# Calcoco1 – Calcium-binding and coiled-coil domain-containing protein 1 in Rattus norvegicus

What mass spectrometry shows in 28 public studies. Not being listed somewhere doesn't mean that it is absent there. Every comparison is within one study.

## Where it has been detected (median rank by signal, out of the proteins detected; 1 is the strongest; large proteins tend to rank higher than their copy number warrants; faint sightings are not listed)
frontal cortex; rank 1900 of 5800 (2 studies, 1700 to 2000)
nucleus accumbens; rank 2000 of 5900 (2 studies, 1900 to 2000)
lateral septum; rank 1700 of 3800 (1 study)
medial prefrontal cortex; rank 2000 of 4500 (1 study)
hippocampus; rank 2100 of 5200 (6 studies, 1500 to 4300)
PC12 cells; rank 2000 of 3900 (1 study)
heart; rank 2600 of 5400 (4 studies, 410 to 3700)
spinal cord; rank 2800 of 6200 (3 studies, 710 to 3000)
heart left ventricle; rank 2300 of 3400 (1 study)
heart primordium; rank 3600 of 7200 (1 study)
cerebellum molecular layer; rank 3100 of 5100 (1 study)
trigeminal ganglion; rank 3000 of 4800 (1 study)
Sertoli cells; rank 3000 of 4400 (1 study)
medial amygdala; rank 3100 of 4500 (1 study)
cerebellar white matter; rank 3200 of 4900 (1 study)
left atrium; rank 3500 of 5600 (1 study)
left ventricle; rank 3400 of 5400 (1 study)
right atrium; rank 3600 of 5700 (1 study)
primitive heart tube; rank 4200 of 7100 (1 study)
cultured neuronal cells; rank 4000 of 6300 (1 study)

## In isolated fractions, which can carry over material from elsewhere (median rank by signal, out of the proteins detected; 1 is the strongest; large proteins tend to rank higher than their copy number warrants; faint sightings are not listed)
frontal cortex, synaptosomes; rank 2000 of 6700 (1 study)

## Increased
7-day myotubes vs undifferentiated myoblasts [membrane-enriched fraction of rat L6 myoblast cell line differentiated into myotubes]: 3.9x (n=3)
ATG5 knockout vs wild type [rat PC12 cells (total cell lysate)]: 36x (n=3)